col-125 COLlagen in Caenorhabditis elegans [Q18302]

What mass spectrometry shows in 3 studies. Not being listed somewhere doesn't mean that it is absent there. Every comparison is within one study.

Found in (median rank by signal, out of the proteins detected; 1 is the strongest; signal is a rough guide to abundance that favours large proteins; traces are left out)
larva — rank 1400 of 3300 (1 study)
whole animal — rank 2300 of 4300 (1 study)
young adult — rank 2500 of 4900 (1 study)

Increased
L3 larvae (exiting dauer) vs dauer larvae, in whole daf-2(e1370) mutant Caenorhabditis elegans larvae: quantified only in L3 larva (n=3)